Equus caballus DAZAP1, DAZ associated protein 1

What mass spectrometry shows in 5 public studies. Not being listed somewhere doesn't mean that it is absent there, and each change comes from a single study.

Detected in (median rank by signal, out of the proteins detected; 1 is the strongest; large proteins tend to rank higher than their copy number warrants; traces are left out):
- common digital extensor tendon  #300 of 3800 (1 study)
- superficial digital flexor tendon  #370 of 4600 (1 study)
- deep digital flexor tendon  #500 of 3900 (1 study)
- myofibroblasts  #1200 of 3200 (1 study)
- left atrium  #1600 of 3100 (3 studies, 380 to 2600)
- left ventricle  #2100 of 3600 (2 studies, 1300 to 2800)
- right atrium  #2300 of 3900 (2 studies, 1400 to 3200)
- right ventricle  #3000 of 4600 (1 study)

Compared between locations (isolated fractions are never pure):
- deep digital flexor tendon vs common digital extensor tendon — Equus caballus — 1.7× lower (n=19)